**TMEM120A (Transmembrane protein 120A) in Canis lupus [F1P7N5]**

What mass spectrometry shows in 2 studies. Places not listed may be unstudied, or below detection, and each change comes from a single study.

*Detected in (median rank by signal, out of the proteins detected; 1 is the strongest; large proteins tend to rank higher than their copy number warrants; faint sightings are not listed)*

- endothelial colony-forming cells | #2700 of 7200 (1 study)

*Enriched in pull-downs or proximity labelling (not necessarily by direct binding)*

- anti-GFP pull-downs from MDCK-C7 cells expressing tagged human claudins or GFP; claudin 1 pull-down vs GFP alone: 2.2× (n=4)
- anti-GFP pull-downs from MDCK-C7 cells expressing tagged human claudins or GFP; claudin 10b pull-down vs GFP alone: 3.9× (n=4)
- anti-GFP pull-downs from MDCK-C7 cells expressing tagged human claudins or GFP; claudin 11 pull-down vs GFP alone: 2.5× (n=4)
- anti-GFP pull-downs from MDCK-C7 cells expressing tagged human claudins or GFP; claudin 12 pull-down vs GFP alone: 3.7× (n=4); this study has 5 more such comparisons